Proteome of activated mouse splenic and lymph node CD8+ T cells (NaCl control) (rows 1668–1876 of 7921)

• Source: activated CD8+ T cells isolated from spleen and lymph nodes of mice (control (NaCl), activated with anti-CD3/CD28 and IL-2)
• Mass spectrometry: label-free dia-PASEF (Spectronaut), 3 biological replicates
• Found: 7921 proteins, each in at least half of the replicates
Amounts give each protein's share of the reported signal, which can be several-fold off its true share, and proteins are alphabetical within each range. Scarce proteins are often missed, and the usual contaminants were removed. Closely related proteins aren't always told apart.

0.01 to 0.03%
symbol	protein name
Acaa1a	3-ketoacyl-CoA thiolase A, peroxisomal
Acaca	Acetyl-CoA carboxylase 1
Acbd3	Golgi resident protein GCP60
Alkbh5	RNA demethylase ALKBH5
Ap1g1	AP-1 complex subunit gamma-1
Ap2a1	AP-2 complex subunit alpha-1
Aqr	RNA helicase aquarius
Arf5	ADP-ribosylation factor 5
Arfgap1	ADP-ribosylation factor GTPase-activating protein 1
Arhgap45	Rho GTPase-activating protein 45
Arih1	E3 ubiquitin-protein ligase ARIH1
Arpp19	cAMP-regulated phosphoprotein 19
Atp6v1h	V-type proton ATPase subunit H
Aven	Cell death regulator Aven
Bag4	BAG family molecular chaperone regulator 4
Capn1	Calpain-1 catalytic subunit
Cblb	E3 ubiquitin-protein ligase CBL-B
Ccdc134	Coiled-coil domain-containing protein 134
Cd2ap	CD2-associated protein
Cd48	CD48 antigen
Cd6	T-cell differentiation antigen CD6
Cdk9	Cyclin-dependent kinase 9
Chchd3	MICOS complex subunit Mic19
Cks1b	Cyclin-dependent kinases regulatory subunit 1
Clasp1	CLIP-associating protein 1
Commd3	COMM domain-containing protein 3
Cox4i1	Cytochrome c oxidase subunit 4 isoform 1, mitochondrial
Cpsf3	Cleavage and polyadenylation specificity factor subunit 3
Ctdp1	RNA polymerase II subunit A C-terminal domain phosphatase
Ctps2	CTP synthase 2
Cul3	Cullin-3
Dock8	Dedicator of cytokinesis protein 8
Dph5	Diphthine methyl ester synthase
Dr1	Protein Dr1
Dtd1	D-aminoacyl-tRNA deacylase 1
Elp3	Elongator complex protein 3
Emc2	ER membrane protein complex subunit 2
Emd	Emerin
Enoph1	Enolase-phosphatase E1
Evl	Ena/VASP-like protein
Ezh2	Histone-lysine N-methyltransferase EZH2
Fnbp1	Formin-binding protein 1
Fnbp4	Formin-binding protein 4
Fxr2	Fragile X mental retardation syndrome-related protein 2
Gapvd1	GTPase-activating protein and VPS9 domain-containing protein 1
Gna13	Guanine nucleotide-binding protein subunit alpha-13
Gnpda1	Glucosamine-6-phosphate deaminase 1
Grap	GRB2-related adapter protein
Grsf1	G-rich sequence factor 1
Gtf2b	Transcription initiation factor IIB
Guk1	Guanylate kinase
Gvin1	Interferon-induced very large GTPase 1
Hmgb3	High mobility group protein B3
Htra2	Serine protease HTRA2, mitochondrial
Ifi211	Interferon-activable protein 211
Iigp1	Interferon-inducible GTPase 1
Il2ra	Interleukin-2 receptor subunit alpha
Ipo8	Importin-8
Isoc2a	Isochorismatase domain-containing protein 2A
Itgal	Integrin alpha-L
Kif2a	Kinesin-like protein KIF2A
Kif5b	Kinesin-1 heavy chain
Kri1	Protein KRI1 homolog
Lad1	Ladinin-1
Las1l	Ribosomal biogenesis protein LAS1L
Letm1	Mitochondrial proton/calcium exchanger protein
Lman2	Vesicular integral-membrane protein VIP36
Lrrfip2	Leucine-rich repeat flightless-interacting protein 2
Lss	Lanosterol synthase
Ly9	T-lymphocyte surface antigen Ly-9
Mapk1ip1l	MAPK-interacting and spindle-stabilizing protein-like
Mapre2	Microtubule-associated protein RP/EB family member 2
Mrpl37	Large ribosomal subunit protein mL37
Mrpl41	Large ribosomal subunit protein mL41
Mrpl9	Large ribosomal subunit protein bL9m
Mrps11	Small ribosomal subunit protein uS11m
Mrps31	Small ribosomal subunit protein mS31
Nab2	NGFI-A-binding protein 2
Ndufa10	NADH dehydrogenase [ubiquinone] 1 alpha subcomplex subunit 10, mitochondrial
Ndufa2	NADH dehydrogenase [ubiquinone] 1 alpha subcomplex subunit 2
Ndufa9	NADH dehydrogenase [ubiquinone] 1 alpha subcomplex subunit 9, mitochondrial
Ndufb10	NADH dehydrogenase [ubiquinone] 1 beta subcomplex subunit 10
Ndufb11	NADH dehydrogenase [ubiquinone] 1 beta subcomplex subunit 11, mitochondrial
Nfkbid	NF-kappa-B inhibitor delta
Nfyb	Nuclear transcription factor Y subunit beta
Niban1	Protein Niban 1
Nle1	Notchless protein homolog 1
Nol9	Polynucleotide 5'-hydroxyl-kinase NOL9
Nufip2	FMR1-interacting protein NUFIP2
Nup205	Nucleoporin 205
Nup58	Nucleoporin p58/p45
Nxt1	NTF2-related export protein 1
Pcmt1	Protein-L-isoaspartate(D-aspartate) O-methyltransferase
Pdhx	Pyruvate dehydrogenase protein X component, mitochondrial
Pitpnb	Phosphatidylinositol transfer protein beta isoform
Pmvk	Phosphomevalonate kinase
Polr1b	DNA-directed RNA polymerase I subunit RPA2
Polr2d	DNA-directed RNA polymerase II subunit RPB4
Polr2j	DNA-directed RNA polymerase II subunit RPB11
Ppif	Peptidyl-prolyl cis-trans isomerase F, mitochondrial
Ppil4	Peptidyl-prolyl cis-trans isomerase-like 4
Ppp6r3	Serine/threonine-protein phosphatase 6 regulatory subunit 3
Prpf3	U4/U6 small nuclear ribonucleoprotein Prp3
Prpf38b	Pre-mRNA-splicing factor 38B
Psmg2	Proteasome assembly chaperone 2
Ptpn7	Tyrosine-protein phosphatase non-receptor type 7
Qdpr	Dihydropteridine reductase
QNG1	Queuosine 5'-phosphate N-glycosylase/hydrolase
Qtrt2	Queuine tRNA-ribosyltransferase accessory subunit 2
Rbm34	RNA-binding protein 34
Rcbtb2	RCC1 and BTB domain-containing protein 2
Rfc3	Replication factor C subunit 3
Rnaseh2a	Ribonuclease H2 subunit A
Rnf2	E3 ubiquitin-protein ligase RING2
Rpp30	Ribonuclease P protein subunit p30
Rtn4	Reticulon-4
Rwdd1	RWD domain-containing protein 1
Sec22b	Vesicle-trafficking protein SEC22b
Smarcb1	SWI/SNF-related matrix-associated actin-dependent regulator of chromatin subfamily B member 1
Smchd1	Structural maintenance of chromosomes flexible hinge domain-containing protein 1
Snrpb2	U2 small nuclear ribonucleoprotein B''
Srek1	Splicing regulatory glutamine/lysine-rich protein 1
Srp19	Signal recognition particle 19 kDa protein
Stk39	STE20/SPS1-related proline-alanine-rich protein kinase
Supt6h	Transcription elongation factor SPT6
Tapbp	Tapasin
Thoc7	THO complex subunit 7 homolog
Tiprl	TIP41-like protein
Tmed2	Transmembrane emp24 domain-containing protein 2
Tnfaip8	Tumor necrosis factor alpha-induced protein 8
Trmt1	tRNA (guanine(26)-N(2))-dimethyltransferase
Uap1	UDP-N-acetylhexosamine pyrophosphorylase
Ube3a	MKIAA4216 protein
Uck2	Uridine-cytidine kinase 2
Ufm1	Ubiquitin-fold modifier 1
Unc119b	Protein unc-119 homolog B
Uso1	General vesicular transport factor p115
Usp10	Ubiquitin carboxyl-terminal hydrolase 10
Vac14	Protein VAC14 homolog
Vma22	Vacuolar ATPase assembly protein VMA22
Wdr82	WD repeat-containing protein 82
Wtap	Pre-mRNA-splicing regulator WTAP
Yars2	Tyrosine--tRNA ligase, mitochondrial
Yrdc	Threonylcarbamoyl-AMP synthase
Zranb2	Zinc finger Ran-binding domain-containing protein 2

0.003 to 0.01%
gene	protein
Actr1b	Beta-centractin
Add1	Alpha-adducin
Adprs	ADP-ribosylhydrolase ARH3
Atxn2	Ataxin-2
Bola2	BolA-like protein 2
Ccar2	Cell cycle and apoptosis regulator protein 2
Ccdc22	Coiled-coil domain-containing protein 22
Cep290	Centrosomal protein of 290 kDa
Clk1	Dual specificity protein kinase CLK1
Cltb	Clathrin light chain B
Cmss1	Protein CMSS1
Cnot3	CCR4-NOT transcription complex subunit 3
Copg2	Coatomer subunit gamma-2
Cops6	COP9 signalosome complex subunit 6
Creld2	Protein disulfide isomerase Creld2
Csnk1d	Casein kinase I isoform delta
Dapl1	Death-associated protein-like 1
Dpf2	Zinc finger protein ubi-d4
Eps15l1	Epidermal growth factor receptor substrate 15-like 1
Fkbp8	Peptidyl-prolyl cis-trans isomerase FKBP8
Flnb	Filamin-B
Foxp1	Forkhead box protein P1
Gatad2a	Transcriptional repressor p66 alpha
Gins2	DNA replication complex GINS protein PSF2
Gm45927	Secretory carrier-associated membrane protein
Gmppb	Mannose-1-phosphate guanylyltransferase catalytic subunit beta
Gpatch4	G patch domain-containing protein 4
Hmgcl	Hydroxymethylglutaryl-CoA lyase, mitochondrial
Hopx	Homeodomain-only protein
Impdh1	Inosine-5'-monophosphate dehydrogenase 1
Lck	Proto-oncogene tyrosine-protein kinase LCK
Ldhb	L-lactate dehydrogenase B chain
Lmnb2	Lamin-B2
Ly75	Lymphocyte antigen 75
Mapk9	Mitogen-activated protein kinase 9
Mettl1	tRNA (guanine-N(7)-)-methyltransferase
Mrpl19	Large ribosomal subunit protein bL19m
Mvd	Diphosphomevalonate decarboxylase
Mycbp	c-Myc-binding protein
Naa25	N-alpha-acetyltransferase 25, NatB auxiliary subunit
Nckap1l	Nck-associated protein 1-like
Nit2	Omega-amidase NIT2
Pelp1	Proline-, glutamic acid- and leucine-rich protein 1
Pes1	Pescadillo homolog
Plrg1	Pleiotropic regulator 1
Pno1	RNA-binding protein PNO1
Pnpt1	Polyribonucleotide nucleotidyltransferase 1, mitochondrial
Ppat	Amidophosphoribosyltransferase
Ppp2r1b	Serine/threonine-protein phosphatase 2A 65 kDa regulatory subunit A beta isoform
Ppp4r3b	Serine/threonine-protein phosphatase 4 regulatory subunit 3B
Prps1l1	Ribose-phosphate diphosphokinase
Ptpn2	Tyrosine-protein phosphatase non-receptor type 2
Pura	Transcriptional activator protein Pur-alpha
Pwp2	Periodic tryptophan protein 2 homolog
Rab1b	Ras-related protein Rab-1B
Rbbp5	Retinoblastoma-binding protein 5
Rnf40	E3 ubiquitin-protein ligase BRE1B
Rsrc2	Arginine/serine-rich coiled-coil protein 2
Sbno1	Protein strawberry notch homolog 1
Scp2	Sterol carrier protein 2
Sec24b	Sec24-related gene family, member B (S. cerevisiae)
Trnt1	CCA tRNA nucleotidyltransferase 1, mitochondrial
Ubl5	Ubiquitin-like protein 5
Urb1	Nucleolar pre-ribosomal-associated protein 1